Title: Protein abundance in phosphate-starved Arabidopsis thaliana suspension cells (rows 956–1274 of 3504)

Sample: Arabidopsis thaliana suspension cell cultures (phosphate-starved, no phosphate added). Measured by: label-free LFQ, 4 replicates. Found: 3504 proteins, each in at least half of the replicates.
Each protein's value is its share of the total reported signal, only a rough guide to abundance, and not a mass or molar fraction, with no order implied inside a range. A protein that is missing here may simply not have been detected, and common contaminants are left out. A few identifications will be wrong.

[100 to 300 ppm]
Indole-3-acetaldehyde oxidase (AAO2); Protein ABC transporter 1, mitochondrial (ABC1); ABC transporter F family member 4 (ABCF4); ABC transporter I family member 6, chloroplastic (ABCI6); Calcium-transporting ATPase 10, plasma membrane-type (ACA10); Calcium-transporting ATPase 8, plasma membrane-type (ACA8); Acyl-CoA-binding domain-containing protein 4 (ACBP4); Acetyl-coenzyme A carboxylase carboxyl transferase subunit beta, chloroplastic (accD); ATP-citrate synthase alpha chain protein 1 (ACLA-1/ACLA-2); Acetyl-coenzyme A synthetase, chloroplastic/glyoxysomal (ACS); Endoplasmic reticulum oxidoreductin-2 (AERO2); ATPase 1, plasma membrane-type (AHA1); Acetolactate synthase small subunit 2, chloroplastic (AHASS2); Aspartokinase 1, chloroplastic (AK1); Ankyrin repeat domain-containing protein 2A (AKR2A); Aminoaldehyde dehydrogenase ALDH10A8, chloroplastic (ALDH10A8); Aldehyde dehydrogenase family 7 member B4 (ALDH7B4); AP-2 complex subunit alpha-2 (ALPHAC-AD).
AP-1 complex subunit mu-2 (AP1M2); ATP sulfurylase 2 (APS2); L-arabinokinase (ARA1); Arginase 1, mitochondrial (ARGAH1); ADP-ribosylation factor-like protein 8a (ARL8A); Amidophosphoribosyltransferase 2, chloroplastic (ASE2); Asparagine synthetase [glutamine-hydrolyzing] 2 (ASN2); pectinesterase (Protein of unknown function%2C DUF538) (AT1G02816); Eukaryotic aspartyl protease family protein (AT1G03220.1); eukaryotic translation initiation factor 2 gamma subunit (AT1G04170); RmlC-like cupins superfamily protein (At1g07750); ubiquinone biosynthesis COQ9-like protein (AT1G19140.1); Probable phosphoglucomutase, cytoplasmic 1 (At1g23190); Probable methyltransferase PMT2 (At1g26850); glycine-rich protein (At1g27090); HISTIDINE TRIAD NUCLEOTIDE-BINDING 2 (AT1G31160); Peptidase M20/M25/M40 family protein (At1g44820); YbaK/aminoacyl-tRNA synthetase-associated domain-containing protein (AT1G44835).
Probable aldo-keto reductase 3 (At1g60690); Probable aldo-keto reductase 4 (At1g60710); Probable transcription factor At1g61730 (At1g61730); Beta-ketoacyl-[acyl-carrier-protein] synthase III, chloroplastic (At1g62640); SPX domain-containing membrane protein At1g63010 (At1g63010); DNA polymerase alpha 2 (AT1G67630.1); N-lysine methyltransferase (AT1G78150); EP1-like glycoprotein 3 (At1g78850/At1g78860); Damage-control phosphatase At2g17340 (At2g17340); Clathrin light chain 1 (At2g20760); Adenine nucleotide alpha hydrolases-like superfamily protein (AT2G21620); NAD(P)-linked oxidoreductase superfamily protein (At2g27680); EMBRYO DEFECTIVE 3147 (AT2G30200.2); Apoptosis inhibitory protein 5 (API5) (AT2G34040); Thioredoxin O1, mitochondrial (At2g35010); SWIB/MDM2 domain superfamily protein (At2g35605); Large ribosomal subunit protein mL102 (rPPR5) (At2g37230); Mitochondrial ATP synthase D chain-related protein (AT2G38580).
NAD(P)-binding Rossmann-fold superfamily protein (At2g39080); Probable adenylate kinase 6, chloroplastic (At2g39270); Nucleic acid-binding%2C OB-fold-like protein (At2g40660); Putative H/ACA ribonucleoprotein complex subunit 1-like protein 1 (At3g03920); ankyrin repeat family protein (AT3G04710); Pseudouridine synthase family protein (At3g04820); wound-responsive protein-like protein (At3g07230); 2Fe-2S ferredoxin-like superfamily protein (AT3G07480.1); Pentatricopeptide repeat-containing protein At3g13150 (At3g13150); GroES-like zinc-binding alcohol dehydrogenase family protein (At3g15090); Dihydroxyacetone kinase (At3g17770); Ribosomal protein S5/Elongation factor G/III/V family protein (AT3G22980); Alpha-mannosidase At3g26720 (At3g26720); ARM repeat superfamily protein (At3g51980); hypothetical protein (AT3G52230.1); Tetratricopeptide repeat (TPR)-like superfamily protein (AT3G53560); S-adenosyl-L-methionine-dependent methyltransferases superfamily protein (AT3G54150.1); Cystathionine beta-lyase, chloroplastic (At3g57050).
Tubulin binding cofactor C domain-containing protein (AT3G57890); LETM1-like protein (AT3G59820.4); Probable pre-mRNA-splicing factor ATP-dependent RNA helicase DEAH2 (At3g62310); alpha/beta-Hydrolases superfamily protein (At4g02340); AAA-type ATPase family protein (At4g02480); Phenazine biosynthesis PhzC/PhzF protein (At4g02860); copper ion binding protein (AT4G05400); Coatomer subunit zeta-3 (At4g08520/At1g60970); Uncharacterized oxidoreductase At4g09670 (At4g09670); Putative transferase At4g12130, mitochondrial (At4g12130); 3-hydroxyisobutyryl-CoA hydrolase-like protein 3, mitochondrial (At4g13360); adenylyl cyclase (AT4G15640); Lactate/malate dehydrogenase family protein (At4g17260); Glutathione S-transferase family protein (AT4G19880); Ribosomal protein L25/Gln-tRNA synthetase%2C anti-codon-binding domain-containing protein (AT4G23620); ARM repeat superfamily protein (At4g27640); Probable 3-hydroxyisobutyrate dehydrogenase-like 1, mitochondrial (At4g29120); Serine carboxypeptidase S28 family protein (AT4G36190).
Peptidase M20/M25/M40 family protein (AT4G38220); SAP domain-containing protein (AT4G39680); 2-Cys peroxiredoxin BAS1-like, chloroplastic (At5g06290); ribosomal RNA small subunit methyltransferase J (AT5G08540.1); Pyruvate kinase family protein (AT5G08570.3); catalytics (At5g11560); Elongation factor 1-beta 1 (At5g12110); selenoprotein O (At5g13030); translocon-associated protein beta (TRAPB) family protein (AT5G14030.5); Low-density receptor-like protein (AT5G16660.2); AAA-type ATPase family protein (At5g16930); phosphoglucosamine mutase family protein (AT5G17530); Rhodanese-like/PpiC domain-containing protein 12, chloroplastic (At5g19370); transferases/nucleotidyltransferase (At5g19485); 2-oxoglutarate (2OG) and Fe(II)-dependent oxygenase superfamily protein (At5g20400); Plant L-ascorbate oxidase (AT5G21105); Leucine-rich repeat (LRR) family protein (At5g23400); neurofilament light protein (At5g25070).
ARM repeat superfamily protein (AT5G36230); NADH dehydrogenase [ubiquinone] 1 alpha subcomplex subunit 2 (At5g47890); FAD/NAD(P)-binding oxidoreductase family protein (At5g49555); Probable bifunctional methylthioribulose-1-phosphate dehydratase/enolase-phosphatase E1 (At5g53850); GroES-like zinc-binding alcohol dehydrogenase family protein (AT5G63620.2); Phosphoglycerate mutase-like protein 1 (At5g64460); TIM-barrel signal transduction protein (AT5G66420); Pyrophosphate-energized membrane proton pump 2 (AVPL1); Beta-glucosidase 15 (BGLU15); Auxin transport protein BIG (BIG); Heat shock 70 kDa protein BIP2 (BIP2); Binding partner of ACD11 1 (BPA1); DExH-box ATP-dependent RNA helicase DExH12 (BRR2A); Protein BTR1 (BTR1); Probable beta-D-xylosidase 7 (BXL7); Probable cinnamyl alcohol dehydrogenase 1 (CAD1); CBS domain-containing protein CBSX3, mitochondrial (CBSX3); Cell division control protein 48 homolog D (CDC48D).
Cyclin-dependent kinase A-1 (CDKA-1); Clathrin heavy chain 2 (CHC2); Magnesium-chelatase subunit ChlI-1, chloroplastic (CHLI1/CHLI2); 3-hydroxyisobutyryl-CoA hydrolase 1 (CHY1); Casein kinase II subunit alpha-4, chloroplastic (CKA4); Cyclin-dependent kinases regulatory subunit 2 (CKS2); 110 kDa U5 small nuclear ribonucleoprotein component CLO (CLO); Chaperone protein ClpB4, mitochondrial (CLPB4); ATP-dependent Clp protease proteolytic subunit 4, chloroplastic (CLPP4); Probable calcium-binding protein CML20 (CML20); Cytochrome c oxidase subunit 5b-1, mitochondrial (COX5B-1); N-carbamoylputrescine amidase (CPA); Calcium-dependent protein kinase 6 (CPK6/CPK5/CPK26); 10 kDa chaperonin 1, chloroplastic (CPN10-1); 10 kDa chaperonin 2, chloroplastic (CPN10-2); Coproporphyrinogen-III oxidase 1, chloroplastic (CPX1); Calreticulin-2 (CRT2); Protein CELLULOSE SYNTHASE INTERACTIVE 1 (CSI1).
COP9 signalosome complex subunit 4 (CSN4); Cold shock protein 1 (CSP1); Cold shock domain-containing protein 3 (CSP3); Citrate synthase 3, peroxisomal (CSY3); Cullin-2 (CUL2); Protein CURVATURE THYLAKOID 1A, chloroplastic (CURT1A); Fructose-1,6-bisphosphatase, cytosolic (CYFBP); Probable cytosolic oligopeptidase A (CYOP); Peptidyl-prolyl cis-trans isomerase CYP20-1 (CYP20-1); Remorin (DBP); DNA damage-binding protein 1a (DDB1A); Protease Do-like 2, chloroplastic (DEGP2); Protein DUF642 L-GALACTONO-1,4-LACTONE-RESPONSIVE GENE 2 (DGR2); Dicarboxylate transporter 1, chloroplastic (DIT1); Deoxyuridine 5'-triphosphate nucleotidohydrolase (DUT); 1-deoxy-D-xylulose 5-phosphate reductoisomerase, chloroplastic (DXR); YTH domain-containing protein ECT2 (ECT2); Pentatricopeptide repeat-containing protein At3g49240, mitochondrial (EMB1796).
Embryogenesis-like protein (EML); Cytosolic enolase 3 (ENO3); Protein EARLY-RESPONSIVE TO DEHYDRATION 7, chloroplastic (ERD7); Electron transfer flavoprotein subunit beta, mitochondrial (ETFB); Ricin B-like lectin EULS3 (EULS3); Expansin-like A2 (EXLA2); Expansin-A4 (EXPA4/EXPA10/EXPA9/…); Protein FATTY ACID EXPORT 1, chloroplastic (FAX1); rRNA 2'-O-methyltransferase fibrillarin 1 (FIB1); Peptidyl-prolyl cis-trans isomerase FKBP65 (FKBP65); Farnesyl pyrophosphate synthase 1, mitochondrial (FPS1); NAD(P)H dehydrogenase (quinone) FQR1 (FQR1); Galactokinase (GAL1); Gamma carbonic anhydrase 1, mitochondrial (GAMMACA1); Glyceraldehyde-3-phosphate dehydrogenase GAPA1, chloroplastic (GAPA1/GAPA2); Polygalacturonate 4-alpha-galacturonosyltransferase (GAUT1); Nuclear pore complex protein GP210 (GB210); GLABRA2 expression modulator (GEM).
Indole-3-acetic acid-amido synthetase GH3.15 (GH3.15); Protein GID8 homolog (GID8); Glutamate-1-semialdehyde 2,1-aminomutase 1, chloroplastic (GSA1); Phosphoglucan, water dikinase, chloroplastic (GWD3); Histone acetyltransferase type B catalytic subunit (HAG2); Histone deacetylase HDT4 (HDT4); Porphobilinogen deaminase, chloroplastic (HEMC); Histidine biosynthesis bifunctional protein hisIE, chloroplastic (HISN2); Histidinol dehydrogenase, chloroplastic (HISN8); Chloroplastic import inner membrane translocase subunit HP30-2 (HP30-2); Heat shock protein 90-3 (HSP90-3); Inosine-5'-monophosphate dehydrogenase 1 (IMPDH); Phosphatase IMPL1, chloroplastic (IMPL1); Isopentenyl-diphosphate Delta-isomerase I, chloroplastic (IPP1); 2-C-methyl-D-erythritol 4-phosphate cytidylyltransferase, chloroplastic (ISPD); 4-hydroxy-3-methylbut-2-en-1-yl diphosphate synthase (ferredoxin), chloroplastic (ISPG); Isovaleryl-CoA dehydrogenase, mitochondrial (IVD); Transcriptional elongation regulator MINIYO (IYO).
2-dehydro-3-deoxyphosphooctonate aldolase 1 (KDSA1); K(+) efflux antiporter 2, chloroplastic (KEA2); Kinesin-like protein KIN-5C (KIN5C); Long chain acyl-CoA synthetase 6, peroxisomal (LACS6); Ferredoxin--NADP reductase, leaf isozyme 1, chloroplastic (LFNR1); Leucine aminopeptidase (LKHA4); Sm-like protein LSM2 (LSM2); LysM domain-containing GPI-anchored protein 2 (LYM2); Protein mago nashi homolog (MAGO); DNA replication licensing factor MCM4 (MCM4); DNA replication licensing factor MCM5 (MCM5); DNA replication licensing factor MCM7 (MCM7); Probable steroid-binding protein 3 (MP3); MA3 DOMAIN-CONTAINING TRANSLATION REGULATORY FACTOR 3 (MRF3); WD-40 repeat-containing protein MSI4 (MSI4); Acetylglutamate kinase, chloroplastic (NAGK); External alternative NAD(P)H-ubiquinone oxidoreductase B2, mitochondrial (NDB2); NDR1/HIN1-like protein 3 (NHL3).
Nitrate reductase [NADH] 2 (NIA2); DNA-directed RNA polymerases II, IV and V subunit 3 (NRPB3); DNA-directed RNA polymerases II, IV and V subunit 9A (NRPB9A); Outer envelope pore protein 16-3, chloroplastic/mitochondrial (OEP163); Dolichyl-diphosphooligosaccharide--protein glycosyltransferase subunit 1A (OST1A); Probable dolichyl-diphosphooligosaccharide--protein glycosyltransferase subunit 3B (OST3B); OVARIAN TUMOR DOMAIN-containing deubiquitinating enzyme 2 (OTU2); OVARIAN TUMOR DOMAIN-containing deubiquitinating enzyme 5 (OTU5); Proteasome subunit beta type-2-A (PBD1); Proteasome subunit beta type-5-A (PBE1); Pentatricopeptide repeat-containing protein At2g15690, mitochondrial (PCMP-H66); Protein disulfide isomerase-like 1-6 (PDIL1-6); Protein disulfide-isomerase 5-2 (PDIL5-2); Sister chromatid cohesion protein PDS5 homolog C (PDS5C); Ethanolamine-phosphate cytidylyltransferase (PECT1); Leucine-rich repeat receptor-like protein kinase PEPR1 (PEPR1); Peroxidase 21 (PER21); Prefoldin subunit 2 (PFD2).
Prefoldin subunit 5 (PFD5); ATP-dependent 6-phosphofructokinase 6 (PFK6); Pyrophosphate--fructose 6-phosphate 1-phosphotransferase subunit alpha 1 (PFP-ALPHA1); Pyrophosphate--fructose 6-phosphate 1-phosphotransferase subunit beta 2 (PFP-BETA2); D-3-phosphoglycerate dehydrogenase 2, chloroplastic (PGDH2); Polygalacturonase inhibitor 1 (PGIP1); Phosphoglycerate mutase-like protein (PGM); Prohibitin-2, mitochondrial (PHB2); Aquaporin PIP2-7 (PIP2-7); Peroxisomal and mitochondrial division factor 2 (PMD2); Pectinesterase/pectinesterase inhibitor 18 (PME18); Photosynthetic NDH subunit of lumenal location 5, chloroplastic (PNSL5); Protochlorophyllide reductase B, chloroplastic (PORB); Protein arginine N-methyltransferase PRMT10 (PRMT10); Probable histone-arginine methyltransferase 1.3 (PRMT13); Pre-mRNA-processing protein 40A (PRP40A); Pre-mRNA-processing-splicing factor 8A (PRP8A); Ribose-phosphate pyrophosphokinase 4 (PRS4).
Probable glucan 1,3-alpha-glucosidase (PSL5); Insulin-degrading enzyme-like 1, peroxisomal (PXM16); Dihydroorotate dehydrogenase (quinone), mitochondrial (PYRD); Ran-binding protein 1 homolog a (RANBP1A); Ran-binding protein 1 homolog b (RANBP1B); Ribulose bisphosphate carboxylase small subunit 1A, chloroplastic (RBCS-1A); Polyadenylate-binding protein RBP45A (RBP45A); Ribokinase (RBSK); Probable cysteine protease RD21B (RD21B); Low-temperature-induced 78 kDa protein (RD29A); Replication factor C subunit 2 (RFC2); Ferredoxin--NADP reductase, root isozyme 1, chloroplastic (RFNR1); Ferredoxin--NADP reductase, root isozyme 2, chloroplastic (RFNR2); RGG repeats nuclear RNA binding protein B (RGGB); DEAD-box ATP-dependent RNA helicase 12 (RH12); DEAD-box ATP-dependent RNA helicase 3, chloroplastic (RH3); DEAD-box ATP-dependent RNA helicase 5 (RH5); 18S rRNA (guanine-N(7))-methyltransferase RID2 (RID2).
Probable inactive receptor kinase RLK902 (RLK902); Large ribosomal subunit protein eL14z (RPL14A); Large ribosomal subunit protein eL24y (RPL24B/RPL24A); Large ribosomal subunit protein eL31x (RPL31C/RPL31B/RPL31A); Large ribosomal subunit protein eL36y (RPL36B/RPL36C/RPL36A); 26S proteasome non-ATPase regulatory subunit 1 homolog B (RPN2B); 26S proteasome non-ATPase regulatory subunit 7 homolog A (RPN8A); Large ribosomal subunit protein P1z (RPP1B); Small ribosomal subunit protein eS19x (RPS19C); Small ribosomal subunit protein eS25x (RPS25D/RPS25A); Small ribosomal subunit protein eS6z (RPS6A); Exosome complex exonuclease RRP44 homolog A (RRP44A); Serine/arginine-rich splicing factor RS41 (RS41/RS40); Serine/arginine-rich splicing factor RSZ22 (RSZ22); Serine/threonine-protein kinase RUNKEL (RUK); Exocyst complex component SEC10a (SEC10a); SKP1-like protein 1A (SKP1A); Cycloartenol-C-24-methyltransferase (SMT1).
24-methylenesterol C-methyltransferase 2 (SMT2); Spermidine synthase 2 (SPDSYN2); Sulfoquinovosyl transferase SQD2 (SQD2); Serine/arginine-rich-splicing factor SR34 (SR34); SEC12-like protein 2 (STL2P); Rhodanese-like domain-containing protein 4, chloroplastic (STR4); Surfeit locus protein 1 (SURF1); Putative elongation factor TypA-like SVR3, chloroplastic (SVR3); Short-chain dehydrogenase TIC 32, chloroplastic (TIC32); Protein TIC 40, chloroplastic (TIC40); Eukaryotic translation initiation factor 3 subunit K (TIF3K1); Mitochondrial import inner membrane translocase subunit TIM10 (TIM10); Mitochondrial import inner membrane translocase subunit TIM44-2 (TIM44-2); Receptor-like kinase TMK3 (TMK3); Transmembrane 9 superfamily member 11 (TMN11); Serine/threonine-protein phosphatase PP1 isozyme 2 (TOPP2); tRNA (carboxymethyluridine(34)-5-O)-methyltransferase (TRM9); Tryptophan synthase alpha chain (TRPA1).
Ribonuclease TUDOR 2 (TSN2); Tubulin alpha-1 chain (TUBA1); Ubiquitin-conjugating enzyme E2 variant 1D (UEV1D); Bifunctional UDP-glucose 4-epimerase and UDP-xylose 4-epimerase 3 (UGE3); UTP--glucose-1-phosphate uridylyltransferase 1 (UGP1); UDP-glycosyltransferase 91C1 (UGT91C1); UDP-glucuronic acid decarboxylase 1 (UXS1); UDP-glucuronic acid decarboxylase 4 (UXS4/UXS2); V-type proton ATPase subunit B2 (VHA-B2); V-type proton ATPase subunit D (VHA-D); V-type proton ATPase subunit G1 (VHA-G1); Xanthine dehydrogenase 1 (XDH1); RNA-binding protein Y14 (Y14).